Aedes aegypti 5570139 – 40S ribosomal protein S8 [Q1HRQ9]

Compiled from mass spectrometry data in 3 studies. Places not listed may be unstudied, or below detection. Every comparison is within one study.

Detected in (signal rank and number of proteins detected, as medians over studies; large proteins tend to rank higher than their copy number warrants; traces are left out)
- Aag-2 cells (Aedes aegypti with Chikungunya virus)  #50 of 1300 (1 study)
- Aag-2 cells  #59 of 1400 (1 study)
- larva  #92 of 860 (1 study)
- embryo (Aedes aegypti with Wolbachia pipientis)  #170 of 1000 (1 study)
- testis (Aedes aegypti with Wolbachia pipientis)  #340 of 2400 (1 study)
- adult female  #180 of 450 (1 study)